Title: Caenorhabditis elegans Uncharacterized protein (tag-322)

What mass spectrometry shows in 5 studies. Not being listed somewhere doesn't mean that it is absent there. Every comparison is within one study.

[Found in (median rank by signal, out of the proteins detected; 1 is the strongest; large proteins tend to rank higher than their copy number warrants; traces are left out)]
- young adult  #1600 of 5400 (1 study)
- whole organism  #2900 of 5200 (2 studies, 2800 to 3000)
- whole animal  #3000 of 5500 (2 studies, 2900 to 3100)